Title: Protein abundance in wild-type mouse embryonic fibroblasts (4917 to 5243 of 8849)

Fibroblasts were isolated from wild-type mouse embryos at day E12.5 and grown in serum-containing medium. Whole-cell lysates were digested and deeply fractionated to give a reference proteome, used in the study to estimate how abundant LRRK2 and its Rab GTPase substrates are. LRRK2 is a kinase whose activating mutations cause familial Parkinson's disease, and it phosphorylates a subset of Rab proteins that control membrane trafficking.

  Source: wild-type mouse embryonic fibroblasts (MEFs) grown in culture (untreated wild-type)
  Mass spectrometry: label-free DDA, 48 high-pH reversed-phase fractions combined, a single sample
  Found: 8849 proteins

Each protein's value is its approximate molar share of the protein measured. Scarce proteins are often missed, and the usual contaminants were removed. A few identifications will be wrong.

Tjp2 (Tight junction protein 2): 8.2 ppm; Pet100 (Protein PET100 homolog, mitochondrial): 8.1 ppm; Mrpl54 (Large ribosomal subunit protein mL54): 8.1 ppm; Birc5 (Baculoviral IAP repeat-containing protein 5): 8.1 ppm; Rb1cc1 (RB1-inducible coiled-coil protein 1): 8.1 ppm; Sphk1 (Sphingosine kinase 1): 8.1 ppm; Lurap1l (Leucine rich adaptor protein 1-like): 8.1 ppm; Nacc1 (Nucleus accumbens-associated protein 1): 8.1 ppm; Actc1 (Actin, alpha cardiac muscle 1): 8.1 ppm; Tspan9 (Tetraspanin-9): 8.1 ppm; Rictor (Rapamycin-insensitive companion of mTOR): 8.1 ppm; Mib1 (E3 ubiquitin-protein ligase MIB1): 8 ppm; Lpxn (Leupaxin): 8 ppm; Tbc1d2b (TBC1 domain family member 2B): 8 ppm; Tmem63a (Mechanosensitive cation channel TMEM63A): 8 ppm; Vrk2 (Serine/threonine-protein kinase VRK2): 8 ppm; Adamts4 (A disintegrin and metalloproteinase with thrombospondin motifs 4): 8 ppm; Pals1 (Protein PALS1): 8 ppm; Gpr176 (G-protein coupled receptor 176): 8 ppm; Ptprf (Receptor-type tyrosine-protein phosphatase F): 8 ppm; Lpcat4 (Lysophospholipid acyltransferase LPCAT4): 8 ppm; Cnot8 (CCR4-NOT transcription complex subunit 8): 8 ppm.
Vipas39 (Spermatogenesis-defective protein 39 homolog): 8 ppm; Arhgef12 (Rho guanine nucleotide exchange factor 12): 8 ppm; Tpmt (Thiopurine S-methyltransferase): 8 ppm; Baz2a (Bromodomain adjacent to zinc finger domain protein 2A): 8 ppm; Heatr6 (HEAT repeat-containing protein 6): 8 ppm; Leng8 (Leukocyte receptor cluster member 8 homolog): 8 ppm; Gtf2a1 (Transcription initiation factor IIA subunit 1): 8 ppm; Bcas3 (BCAS3 microtubule associated cell migration factor): 8 ppm; Tbc1d10a (TBC1 domain family member 10A): 8 ppm; Med23 (Mediator of RNA polymerase II transcription subunit 23): 8 ppm; Tab2 (TGF-beta-activated kinase 1 and MAP3K7-binding protein 2): 7.9 ppm; Ap3m2 (AP-3 complex subunit mu-2): 7.9 ppm; Etv6 (Transcription factor ETV6): 7.9 ppm; Ints2 (Integrator complex subunit 2): 7.9 ppm; Guf1 (Translation factor Guf1, mitochondrial): 7.9 ppm; Snx15 (Sorting nexin-15): 7.9 ppm; Tnfaip8 (Tumor necrosis factor alpha-induced protein 8): 7.9 ppm; Med11 (Mediator of RNA polymerase II transcription subunit 11): 7.9 ppm; Wwc2 (Protein WWC2): 7.9 ppm; Tut7 (Terminal uridylyltransferase 7): 7.9 ppm; Baz1a (Bromodomain adjacent to zinc finger domain protein 1A): 7.9 ppm; Gga3 (ADP-ribosylation factor-binding protein GGA3): 7.9 ppm.
Armt1 (Damage-control phosphatase ARMT1): 7.9 ppm; Wdr7 (WD repeat-containing protein 7): 7.9 ppm; Htra1 (Serine protease HTRA1): 7.9 ppm; Q9CRC3 (UPF0235 protein C15orf40 homolog): 7.9 ppm; Trim35 (E3 ubiquitin-protein ligase TRIM35): 7.9 ppm; Tmem131 (Transmembrane protein 131): 7.9 ppm; Mier1 (Mesoderm induction early response protein 1): 7.9 ppm; Gtf2h1 (General transcription factor IIH subunit 1): 7.9 ppm; Cenpk (Centromere protein K): 7.8 ppm; Itga8 (Integrin alpha-8): 7.8 ppm; Cep55 (Centrosomal protein of 55 kDa): 7.8 ppm; Abi2 (Abl interactor 2): 7.8 ppm; Herpud2 (Homocysteine-responsive endoplasmic reticulum-resident ubiquitin-like domain member 2 protein): 7.8 ppm; Taf12 (Transcription initiation factor TFIID subunit 12): 7.8 ppm; Casp1 (Caspase-1): 7.8 ppm; Smg8 (Nonsense-mediated mRNA decay factor SMG8): 7.8 ppm; Tnfsf11 (Tumor necrosis factor ligand superfamily member 11): 7.8 ppm; Prim2 (DNA primase large subunit): 7.8 ppm; Dcaf5 (DDB1- and CUL4-associated factor 5): 7.8 ppm; Ap1s2 (AP-1 complex subunit sigma-2): 7.8 ppm; Wdr41 (WD repeat-containing protein 41): 7.8 ppm; Mkrn2 (E3 ubiquitin-protein ligase makorin-2): 7.8 ppm.
Taf6 (Transcription initiation factor TFIID subunit 6): 7.8 ppm; Pld4 (5'-3' exonuclease PLD4): 7.8 ppm; Dnttip2 (Deoxynucleotidyltransferase terminal-interacting protein 2): 7.8 ppm; Wdr81 (WD repeat-containing protein 81): 7.7 ppm; Tom1l1 (TOM1-like protein 1): 7.7 ppm; Pard3 (Partitioning defective 3 homolog): 7.7 ppm; Reep4 (Receptor expression-enhancing protein 4): 7.7 ppm; Trim27 (Zinc finger protein RFP): 7.7 ppm; Tgfb2 (Transforming growth factor beta-2 proprotein): 7.7 ppm; Mst1 (Hepatocyte growth factor-like protein): 7.7 ppm; Ipo13 (Importin-13): 7.7 ppm; Slc29a3 (Equilibrative nucleoside transporter 3): 7.7 ppm; Tmem87a (Transmembrane protein 87A): 7.7 ppm; Cetn3 (Centrin-3): 7.7 ppm; Cebpb (CCAAT/enhancer-binding protein beta): 7.7 ppm; Mad2l2 (Mitotic spindle assembly checkpoint protein MAD2B): 7.7 ppm; Scarf2 (Scavenger receptor class F member 2): 7.7 ppm; Gnao1 (Guanine nucleotide-binding protein G(o) subunit alpha): 7.7 ppm; Rfc1 (Replication factor C subunit 1): 7.7 ppm; Katna1 (Katanin p60 ATPase-containing subunit A1): 7.7 ppm; Gfm2 (Ribosome-releasing factor 2, mitochondrial): 7.7 ppm; Armh3 (Armadillo-like helical domain-containing protein 3): 7.7 ppm.
Iba57 (Iron-sulfur cluster assembly factor IBA57, mitochondrial): 7.6 ppm; Grem1 (Gremlin-1): 7.6 ppm; Pak4 (Serine/threonine-protein kinase PAK 4): 7.6 ppm; Usf2 (Upstream stimulatory factor 2): 7.6 ppm; Ankrd40 (Ankyrin repeat domain-containing protein 40): 7.6 ppm; Gtf2h4 (General transcription factor IIH subunit 4): 7.6 ppm; Fam118b (Protein FAM118B): 7.6 ppm; Tyw1 (S-adenosyl-L-methionine-dependent tRNA 4-demethylwyosine synthase TYW1): 7.6 ppm; Plcd3 (1-phosphatidylinositol 4,5-bisphosphate phosphodiesterase delta-3): 7.6 ppm; Gstk1 (Glutathione S-transferase kappa 1): 7.6 ppm; Gpr39 (G-protein coupled receptor 39): 7.6 ppm; Rrp1 (Ribosomal RNA processing protein 1 homolog A): 7.6 ppm; Lrrc25 (Leucine-rich repeat-containing protein 25): 7.6 ppm; E2f4 (Transcription factor E2F4): 7.6 ppm; Yipf6 (Protein YIPF6): 7.6 ppm; Qrsl1 (Glutamyl-tRNA(Gln) amidotransferase subunit A, mitochondrial): 7.6 ppm; Ccdc97 (Coiled-coil domain-containing protein 97): 7.6 ppm; Suz12 (Polycomb protein Suz12): 7.6 ppm; Ampd3 (AMP deaminase 3): 7.5 ppm; Pih1d1 (PIH1 domain-containing protein 1): 7.5 ppm; Lama4 (Laminin subunit alpha-4): 7.5 ppm; Ccnb2 (G2/mitotic-specific cyclin-B2): 7.5 ppm.
Abcb6 (ATP-binding cassette sub-family B member 6): 7.5 ppm; Pan3 (PAN2-PAN3 deadenylation complex subunit Pan3): 7.5 ppm; Nipa1 (Magnesium transporter NIPA1): 7.5 ppm; Ccdc12 (Coiled-coil domain-containing protein 12): 7.5 ppm; Pon1 (Serum paraoxonase/arylesterase 1): 7.5 ppm; Rngtt (mRNA-capping enzyme): 7.5 ppm; Mttp (Microsomal triglyceride transfer protein large subunit): 7.5 ppm; Stx17 (Syntaxin-17): 7.5 ppm; Ints15 (Integrator complex subunit 15): 7.5 ppm; Tab1 (TGF-beta-activated kinase 1 and MAP3K7-binding protein 1): 7.5 ppm; Ube2w (Ubiquitin-conjugating enzyme E2 W): 7.5 ppm; Sdad1 (Protein SDA1 homolog): 7.5 ppm; Islr (Immunoglobulin superfamily containing leucine-rich repeat protein): 7.5 ppm; Nfkbib (NF-kappa-B inhibitor beta): 7.5 ppm; Trmt10a (tRNA methyltransferase 10 homolog A): 7.5 ppm; Polr2d (DNA-directed RNA polymerase II subunit RPB4): 7.5 ppm; Dock2 (Dedicator of cytokinesis protein 2): 7.5 ppm; Kdm1b (Lysine-specific histone demethylase 1B): 7.5 ppm; Chm (Rab proteins geranylgeranyltransferase component A 1): 7.5 ppm; Rnf170 (E3 ubiquitin-protein ligase RNF170): 7.5 ppm; Sgpp1 (Sphingosine-1-phosphate phosphatase 1): 7.5 ppm; Pacc1 (Proton-activated chloride channel): 7.5 ppm.
Rrs1 (Ribosome biogenesis regulatory protein homolog): 7.5 ppm; Snx14 (Sorting nexin-14): 7.5 ppm; Gmpr (GMP reductase 1): 7.4 ppm; Ptprc (Receptor-type tyrosine-protein phosphatase C): 7.4 ppm; Crebbp (Histone lysine acetyltransferase CREBBP): 7.4 ppm; Hsf1 (Heat shock factor protein 1): 7.4 ppm; Coa6 (Cytochrome c oxidase assembly factor 6 homolog): 7.4 ppm; Dnajb2 (DnaJ homolog subfamily B member 2): 7.4 ppm; Scyl2 (SCY1-like protein 2): 7.4 ppm; Spin1 (Spindlin-1): 7.4 ppm; Riok1 (Serine/threonine-protein kinase RIO1): 7.4 ppm; Ivns1abp (Influenza virus NS1A-binding protein homolog): 7.4 ppm; Stxbp2 (Syntaxin-binding protein 2): 7.4 ppm; Thbs2 (Thrombospondin-2): 7.4 ppm; Tmem222 (Transmembrane protein 222): 7.4 ppm; Pdcd2 (Programmed cell death protein 2): 7.4 ppm; Dcp2 (m7GpppN-mRNA hydrolase): 7.4 ppm; Impa2 (Inositol monophosphatase 2): 7.4 ppm; Irgq (Immunity-related GTPase family Q protein): 7.4 ppm; Btd (Biotinidase): 7.4 ppm; Prrc2b (Protein PRRC2B): 7.4 ppm; Znhit6 (Box C/D snoRNA protein 1): 7.4 ppm.
Uxt (Protein UXT): 7.4 ppm; Baiap2l1 (BAR/IMD domain-containing adapter protein 2-like 1): 7.4 ppm; Spg7 (Mitochondrial inner membrane m-AAA protease component paraplegin): 7.4 ppm; Parp12 (Protein mono-ADP-ribosyltransferase PARP12): 7.4 ppm; Hdac6 (Protein deacetylase HDAC6): 7.4 ppm; Ctsc (Dipeptidyl peptidase 1): 7.4 ppm; Ptp4a1 (Protein tyrosine phosphatase type IVA 1): 7.4 ppm; Ctc1 (CST complex subunit CTC1): 7.4 ppm; Tmed8 (Protein TMED8): 7.3 ppm; Ddx10 (Probable ATP-dependent RNA helicase DDX10): 7.3 ppm; Rabgap1l (Rab GTPase-activating protein 1-like): 7.3 ppm; Rnf14 (E3 ubiquitin-protein ligase RNF14): 7.3 ppm; Mcpt8 (Mast cell protease 8): 7.3 ppm; C1qc (Complement C1q subcomponent subunit C): 7.3 ppm; Dse (Dermatan-sulfate epimerase): 7.3 ppm; Atrx (Transcriptional regulator ATRX): 7.3 ppm; Tmf1 (TATA element modulatory factor): 7.3 ppm; Ehmt2 (Histone-lysine N-methyltransferase EHMT2): 7.3 ppm; Ndel1 (Nuclear distribution protein nudE-like 1): 7.3 ppm; Wdr55 (WD repeat-containing protein 55): 7.3 ppm; Mettl3 (N(6)-adenosine-methyltransferase catalytic subunit METTL3): 7.3 ppm; Dhps (Deoxyhypusine synthase): 7.3 ppm.
Nudcd3 (NudC domain-containing protein 3): 7.3 ppm; Tnks (Poly [ADP-ribose] polymerase tankyrase-1): 7.3 ppm; Arhgef10 (Rho guanine nucleotide exchange factor 10): 7.3 ppm; Zfand6 (AN1-type zinc finger protein 6): 7.3 ppm; Mars2 (Methionine--tRNA ligase, mitochondrial): 7.3 ppm; Wac (WW domain-containing adapter protein with coiled-coil): 7.3 ppm; Hebp2 (Heme-binding protein 2): 7.3 ppm; Polr3f (DNA-directed RNA polymerase III subunit RPC6): 7.2 ppm; Usp33 (Ubiquitin carboxyl-terminal hydrolase 33): 7.2 ppm; Cdc37l1 (Hsp90 co-chaperone Cdc37-like 1): 7.2 ppm; Acyp2 (Acylphosphatase-2): 7.2 ppm; Mettl21A (Protein N-lysine methyltransferase METTL21A): 7.2 ppm; Cln3 (Battenin): 7.2 ppm; Kti12 (Protein KTI12 homolog): 7.2 ppm; Dennd5a (DENN domain-containing protein 5A): 7.2 ppm; Bmp1 (Bone morphogenetic protein 1): 7.2 ppm; Ramac (RNA guanine-N7 methyltransferase activating subunit): 7.2 ppm; Slc25a42 (Mitochondrial coenzyme A transporter SLC25A42): 7.2 ppm; Phf8 (Histone lysine demethylase PHF8): 7.2 ppm; Scd2 (Stearoyl-CoA desaturase 2): 7.2 ppm; Lin28b (Protein lin-28 homolog B): 7.2 ppm; Sash1 (SAM and SH3 domain-containing protein 1): 7.2 ppm.
Smn1 (Survival motor neuron protein): 7.2 ppm; Adam17 (Disintegrin and metalloproteinase domain-containing protein 17): 7.2 ppm; Sirt5 (NAD-dependent protein deacylase sirtuin-5, mitochondrial): 7.2 ppm; Iqcb1 (IQ calmodulin-binding motif-containing protein 1): 7.2 ppm; Cd99l2 (CD99 antigen-like protein 2): 7.2 ppm; Hdac8 (Histone deacetylase 8): 7.2 ppm; St6galnac2 (Alpha-N-acetylgalactosaminide alpha-2,6-sialyltransferase 2): 7.2 ppm; Dhx8 (ATP-dependent RNA helicase DHX8): 7.2 ppm; Zwilch (Protein zwilch homolog): 7.1 ppm; Cdc42bpg (Serine/threonine-protein kinase MRCK gamma): 7.1 ppm; D17h6s53e (Uncharacterized protein C6orf47 homolog): 7.1 ppm; Cab39l (Calcium-binding protein 39-like): 7.1 ppm; Fibp (Acidic fibroblast growth factor intracellular-binding protein): 7.1 ppm; Ptpn21 (Tyrosine-protein phosphatase non-receptor type 21): 7.1 ppm; Loxl4 (Lysyl oxidase homolog 4): 7.1 ppm; Klhdc8a (Kelch domain-containing protein 8A): 7.1 ppm; L3hypdh (Trans-L-3-hydroxyproline dehydratase): 7.1 ppm; Ddrgk1 (DDRGK domain-containing protein 1): 7.1 ppm; Fap (Prolyl endopeptidase FAP): 7.1 ppm; Diaph3 (Protein diaphanous homolog 3): 7.1 ppm; Synm (Synemin): 7.1 ppm; Dennd2b (DENN domain-containing protein 2B): 7.1 ppm.
Cby1 (Protein chibby homolog 1): 7.1 ppm; Usp8 (Ubiquitin carboxyl-terminal hydrolase 8): 7.1 ppm; Slc39a14 (Metal cation symporter ZIP14): 7.1 ppm; Afg1l (AFG1-like ATPase): 7.1 ppm; Syde1 (Rho GTPase-activating protein SYDE1): 7.1 ppm; Rnd3 (Rho-related GTP-binding protein RhoE): 7 ppm; Pou3f3 (POU domain, class 3, transcription factor 3): 7 ppm; Rcbtb1 (RCC1 and BTB domain-containing protein 1): 7 ppm; Usp25 (Ubiquitin carboxyl-terminal hydrolase 25): 7 ppm; Kin (DNA/RNA-binding protein KIN17): 7 ppm; Atad2 (ATPase family AAA domain-containing protein 2): 7 ppm; Mtcl2 (Microtubule cross-linking factor 2): 7 ppm; Eif4enif1 (Eukaryotic translation initiation factor 4E transporter): 7 ppm; Abr (Active breakpoint cluster region-related protein): 7 ppm; Cuedc2 (CUE domain-containing protein 2): 7 ppm; Dhrsx (Polyprenol dehydrogenase): 7 ppm; Toe1 (Target of EGR1 protein 1): 7 ppm; Tmem143 (Transmembrane protein 143): 7 ppm; Haus1 (HAUS augmin-like complex subunit 1): 7 ppm; Psmg4 (Proteasome assembly chaperone 4): 7 ppm; Ankmy2 (Ankyrin repeat and MYND domain-containing protein 2): 7 ppm; Dvl3 (Segment polarity protein dishevelled homolog DVL-3): 7 ppm.
Golph3l (Golgi phosphoprotein 3-like): 6.9 ppm; Pald1 (Paladin): 6.9 ppm; Abcd4 (Lysosomal cobalamin transporter ABCD4): 6.9 ppm; Ercc6l (DNA excision repair protein ERCC-6-like): 6.9 ppm; Lilrb4a (Leukocyte immunoglobulin-like receptor subfamily B member 4A): 6.9 ppm; Gtf3c1 (General transcription factor 3C polypeptide 1): 6.9 ppm; Fbxo38 (F-box only protein 38): 6.9 ppm; Nipbl (Nipped-B-like protein): 6.9 ppm; Arhgef18 (Rho guanine nucleotide exchange factor 18): 6.9 ppm; Bdh1 (D-beta-hydroxybutyrate dehydrogenase, mitochondrial): 6.9 ppm; Dvl1 (Segment polarity protein dishevelled homolog DVL-1): 6.9 ppm; Apaf1 (Apoptotic protease-activating factor 1): 6.9 ppm; Gan (Gigaxonin): 6.9 ppm; Sarm1 (NAD(+) hydrolase SARM1): 6.9 ppm; Wdr59 (GATOR2 complex protein WDR59): 6.9 ppm; Ctsk (Cathepsin K): 6.9 ppm; Tstd3 (Thiosulfate sulfurtransferase/rhodanese-like domain-containing protein 3): 6.9 ppm; Igf1 (Insulin-like growth factor 1): 6.9 ppm; Sh3pxd2a (SH3 and PX domain-containing protein 2A): 6.9 ppm; Npnt (Nephronectin): 6.9 ppm; Gcc2 (GRIP and coiled-coil domain-containing protein 2): 6.9 ppm; Rimoc1 (RAB7A-interacting MON1-CCZ1 complex subunit 1): 6.9 ppm.
Ppp3cb (Serine/threonine-protein phosphatase 2B catalytic subunit beta isoform): 6.9 ppm; Slc4a7 (Sodium bicarbonate cotransporter 3): 6.9 ppm; Sap130 (Histone deacetylase complex subunit SAP130): 6.9 ppm; Mettl2 (tRNA N(3)-cytidine methyltransferase METTL2): 6.9 ppm; Crtc3 (CREB-regulated transcription coactivator 3): 6.9 ppm; Hdhd5 (Haloacid dehalogenase-like hydrolase domain-containing 5): 6.9 ppm; Znf148 (Zinc finger protein 148): 6.8 ppm; Zc3h11a (Zinc finger CCCH domain-containing protein 11A): 6.8 ppm; Dtd1 (D-aminoacyl-tRNA deacylase 1): 6.8 ppm; Wdr45 (WD repeat domain phosphoinositide-interacting protein 4): 6.8 ppm; Ptcd1 (Pentatricopeptide repeat-containing protein 1, mitochondrial): 6.8 ppm; Mapkap1 (Target of rapamycin complex 2 subunit MAPKAP1): 6.8 ppm; Sfxn5 (Sideroflexin-5): 6.8 ppm; Csnk1e (Casein kinase I isoform epsilon): 6.8 ppm; Slu7 (Pre-mRNA-splicing factor SLU7): 6.8 ppm; Mtres1 (Mitochondrial transcription rescue factor 1): 6.8 ppm; Lgals8 (Galectin-8): 6.8 ppm; Parp9 (Protein mono-ADP-ribosyltransferase PARP9): 6.8 ppm; Terf2ip (Telomeric repeat-binding factor 2-interacting protein 1): 6.8 ppm; Med25 (Mediator of RNA polymerase II transcription subunit 25): 6.8 ppm; Hoxd13 (Homeobox protein Hox-D13): 6.8 ppm; Gpr108 (Protein GPR108): 6.8 ppm.
Eif2ak4 (eIF-2-alpha kinase GCN2): 6.8 ppm; Scrn2 (Secernin-2): 6.7 ppm; Ube2q1 (Ubiquitin-conjugating enzyme E2 Q1): 6.7 ppm; Htt (Huntingtin): 6.7 ppm; Evl (Ena/VASP-like protein): 6.7 ppm; Med28 (Mediator of RNA polymerase II transcription subunit 28): 6.7 ppm; Aars2 (Alanine--tRNA ligase, mitochondrial): 6.7 ppm; Kdm3b (Lysine-specific demethylase 3B): 6.7 ppm; Crtc1 (CREB-regulated transcription coactivator 1): 6.7 ppm; Otud4 (OTU domain-containing protein 4): 6.7 ppm; Dph6 (Diphthine--ammonia ligase): 6.7 ppm; Pola1 (DNA polymerase alpha catalytic subunit): 6.7 ppm; Slc12a9 (Solute carrier family 12 member 9): 6.7 ppm; Tor4a (Torsin-4A): 6.7 ppm; Wapl (Wings apart-like protein homolog): 6.7 ppm; Stim2 (Stromal interaction molecule 2): 6.7 ppm; Cenph (Centromere protein H): 6.7 ppm; Rhbdf1 (Inactive rhomboid protein 1): 6.7 ppm; Ccnd1 (G1/S-specific cyclin-D1): 6.7 ppm; Capn7 (Calpain-7): 6.7 ppm; Tmem161a (Transmembrane protein 161A): 6.7 ppm; Dst (Dystonin): 6.7 ppm.
Nr2c2ap (Nuclear receptor 2C2-associated protein): 6.7 ppm; Med22 (Mediator of RNA polymerase II transcription subunit 22): 6.7 ppm; Acss2 (Acetyl-coenzyme A synthetase, cytoplasmic): 6.7 ppm; Galnt4 (Polypeptide N-acetylgalactosaminyltransferase 4): 6.7 ppm; Gdpd1 (Lysophospholipase D GDPD1): 6.7 ppm; Q3UE31 (Uncharacterized protein KIAA0930 homolog): 6.7 ppm; Rab28 (Ras-related protein Rab-28): 6.7 ppm; P0C913 (Overexpressed in colon carcinoma 1 protein homolog): 6.7 ppm; Pitpnc1 (Cytoplasmic phosphatidylinositol transfer protein 1): 6.6 ppm; Iglon5 (IgLON family member 5): 6.6 ppm; Gemin2 (Gem-associated protein 2): 6.6 ppm; Stx16 (Syntaxin-16): 6.6 ppm; Sesn2 (Sestrin-2): 6.6 ppm; Arl6ip4 (ADP-ribosylation factor-like protein 6-interacting protein 4): 6.6 ppm; Epb41 (Protein 4.1): 6.6 ppm; Dhrs11 (Dehydrogenase/reductase SDR family member 11): 6.6 ppm; Arl4c (ADP-ribosylation factor-like protein 4C): 6.6 ppm; Plekha1 (Pleckstrin homology domain-containing family A member 1): 6.6 ppm; Camk1d (Calcium/calmodulin-dependent protein kinase type 1D): 6.6 ppm.